## Lipid species in WM3311 human melanoma xenograft tumors from mice on a control diet

WM3311 is a BRAF- and NRAS-wild-type human melanoma cell line. It was grown as xenografts in immunocompromised mice fed a standard control diet. Tumor homogenates were analysed with a targeted flow-injection MS/MS panel covering phosphatidylcholines, sphingomyelins, ceramides, hexosylceramides, di- and triacylglycerols.

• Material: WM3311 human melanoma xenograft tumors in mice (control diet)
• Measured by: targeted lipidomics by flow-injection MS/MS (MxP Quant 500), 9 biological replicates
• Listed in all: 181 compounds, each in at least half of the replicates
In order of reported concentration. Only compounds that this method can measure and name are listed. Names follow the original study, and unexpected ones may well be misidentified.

| rank | metabolite |
| --- | --- |
| 1 | PC 34:1 |
| 2 | PC 32:1 |
| 3 | PC 36:2 |
| 4 | PC 34:2 |
| 5 | PC 36:3 |
| 6 | PC 30:0 |
| 7 | PC 32:0 |
| 8 | PC O-34:1 |
| 9 | PC 36:4 |
| 10 | SM 18:1;O2/16:0 |
| 11 | HexCer 18:1;O2/16:0 |
| 12 | PC 36:1 |
| 13 | PC 38:5 |
| 14 | PC 32:2 |
| 15 | PC 38:4 |
| 16 | LPC 16:0 |
| 17 | PC O-34:2 |
| 18 | PC O-32:1 |
| 19 | PC 34:3 |
| 20 | HexCer 18:1;O2/24:1 |
| 21 | PC 38:3 |
| 22 | PC O-36:2 |
| 23 | PC O-38:5 |
| 24 | PC 38:6 |
| 25 | PC O-36:3 |
| 26 | PC O-36:4 |
| 27 | Hex2Cer 18:1;O2/16:0 |
| 28 | LPC 18:0 |
| 29 | LPC 18:1 |
| 30 | PC O-36:1 |
| 31 | PC O-38:6 |
| 32 | PC O-36:5 |
| 33 | Cer 18:1;O2/16:0 |
| 34 | PC O-34:3 |
| 35 | PC 40:6 |
| 36 | DG 18:1_18:2 |
| 37 | Cer 18:1;O2/24:1 |
| 38 | PC O-30:0 |
| 39 | PC O-38:4 |
| 40 | DG 16:0_18:1 |
| 41 | PC O-32:2 |
| 42 | TG 18:1_36:2 |
| 43 | PC 36:5 |
| 44 | SM 18:1;O2/24:0 |
| 45 | TG 18:1_34:1 |
| 46 | HexCer 18:1;O2/18:0 |
| 47 | PC 40:5 |
| 48 | Cer 18:1;O2/14:0 |
| 49 | DG 18:1_18:1 |
| 50 | PC 28:1 |
| 51 | PC 38:0 |
| 52 | PC O-38:3 |
| 53 | SM 18:1;O2/16:1 |
| 54 | PC 34:4 |
| 55 | PC O-38:2 |
| 56 | SM 18:1;O2/24:1 |
| 57 | SM 18:1;O2/18:0 |
| 58 | Cer 18:1;O2/18:0 |
| 59 | LPC 18:2 |
| 60 | PC O-34:0 |
| 61 | Hex2Cer 18:1;O2/14:0 |
| 62 | HexCer 18:1;O2/22:0 |
| 63 | TG 16:0_34:1 |
| 64 | TG 18:1_34:2 |
| 65 | TG 16:0_36:2 |
| 66 | PC O-40:6 |
| 67 | PC 40:4 |
| 68 | DG 16:0_18:2 |
| 69 | TG 18:1_36:3 |
| 70 | Hex2Cer 18:1;O2/24:1 |
| 71 | PC O-40:5 |
| 72 | Cer 18:0;O2/24:1 |
| 73 | TG 18:1_32:1 |
| 74 | DG 17:0_18:1 |
| 75 | TG 16:0_32:1 |
| 76 | PC O-40:1 |
| 77 | LPC 16:1 |
| 78 | TG 16:1_34:1 |
| 79 | TG 16:1_32:1 |
| 80 | TG 18:1_32:0 |
| 81 | TG 18:2_34:1 |
| 82 | LPC 28:0 |
| 83 | SM 18:1;O2/18:1 |
| 84 | PC 32:3 |
| 85 | Hex2Cer 18:1;O2/18:0 |
| 86 | TG 16:1_32:0 |
| 87 | PC O-38:0 |
| 88 | PC O-40:4 |
| 89 | PC 36:6 |
| 90 | LPC 20:4 |
| 91 | HexCer 18:1;O2/20:0 |
| 92 | Cer 18:2;O2/18:0 |
| 93 | TG 16:1_34:2 |
| 94 | PC O-38:1 |
| 95 | Cer 18:2;O2/24:1 |
| 96 | PC 40:3 |
| 97 | SM 18:1;O2/14:1;O |
| 98 | TG 18:1_30:0 |
| 99 | TG 14:0_34:1 |
| 100 | TG 16:1_36:2 |
| 101 | PC 42:6 |
| 102 | TG 16:0_33:1 |
| 103 | TG 16:1_30:1 |
| 104 | PC 42:5 |
| 105 | Cer 18:2;O2/16:0 |
| 106 | PC O-36:0 |
| 107 | TG 18:1_30:1 |
| 108 | TG 16:0_32:2 |
| 109 | Hex3Cer 18:1;O2/22:0 |
| 110 | LPC 17:0 |
| 111 | PC O-40:3 |
| 112 | PC 40:2 |
| 113 | HexCer 18:1;O2/23:0 |
| 114 | PC O-42:1 |
| 115 | TG 18:1_32:2 |
| 116 | TG 16:1_32:2 |
| 117 | PC O-42:3 |
| 118 | TG 18:1_33:1 |
| 119 | HexCer 18:1;O2/24:0 |
| 120 | HexCer 18:2;O2/22:0 |
| 121 | TG 18:0_32:1 |
| 122 | TG 17:0_32:1 |
| 123 | TG 14:0_36:2 |
| 124 | LPC 28:1 |
| 125 | TG 14:0_34:2 |
| 126 | SM 18:1;O2/16:1;O |
| 127 | TG 16:1_34:0 |
| 128 | TG 16:1_28:0 |
| 129 | Hex3Cer 18:1;O2/16:0 |
| 130 | PC O-40:2 |
| 131 | TG 17:0_34:1 |
| 132 | TG 16:1_36:1 |
| 133 | TG 18:1_34:3 |
| 134 | TG 16:1_36:3 |
| 135 | PC O-42:2 |
| 136 | TG 14:0_36:1 |
| 137 | TG 18:0_30:0 |
| 138 | TG 16:0_28:1 |
| 139 | Cer 18:1;O2/22:0 |
| 140 | SM 18:1;O2/22:2;O |
| 141 | TG 22:5_32:0 |
| 142 | TG 14:0_32:2 |
| 143 | Hex3Cer 18:1;O2/24:1 |
| 144 | PC 42:4 |
| 145 | Cer 18:1;O2/20:0 |
| 146 | PC O-30:2 |
| 147 | HexCer 18:2;O2/18:0 |
| 148 | PC 42:2 |
| 149 | TG 16:1_34:3 |
| 150 | TG 17:0_34:2 |
| 151 | Hex2Cer 18:1;O2/22:0 |
| 152 | TG 18:3_38:6 |
| 153 | PC O-44:5 |
| 154 | TG 22:6_34:1 |
| 155 | Cer 18:2;O2/20:0 |
| 156 | TG 18:1_38:5 |
| 157 | PC O-44:3 |
| 158 | SM 18:1;O2/22:1;O |
| 159 | LPC 26:0 |
| 160 | Hex3Cer 18:1;O2/26:1 |
| 161 | TG 20:5_34:1 |
| 162 | TG 17:0_36:3 |
| 163 | PC 42:1 |
| 164 | Cer 18:1;O2/24:0 |
| 165 | TG 20:4_34:1 |
| 166 | Cer 18:1;O2/23:0 |
| 167 | Cer 18:1;O2/18:1 |
| 168 | Cer 18:2;O2/22:0 |
| 169 | Hex2Cer 18:1;O2/20:0 |
| 170 | TG 18:1_38:6 |
| 171 | Cer 18:0;O2/18:0 |
| 172 | HexCer 18:1;O2/18:1 |
| 173 | Cer 18:2;O2/24:0 |
| 174 | Hex2Cer 18:1;O2/24:0 |
| 175 | HexCer 18:2;O2/16:0 |
| 176 | TG 17:2_36:2 |
| 177 | Hex3Cer 18:1;O2/18:0 |
| 178 | SM 18:1;O2/24:1;O |
| 179 | HexCer 18:2;O2/20:0 |
| 180 | SM 18:1;O2/26:1 |
| 181 | SM 18:1;O2/26:0 |

Phosphatidylcholines dominate the top of the list, led by PC 34:1. Mouse host stroma and blood contribute to the tumor material.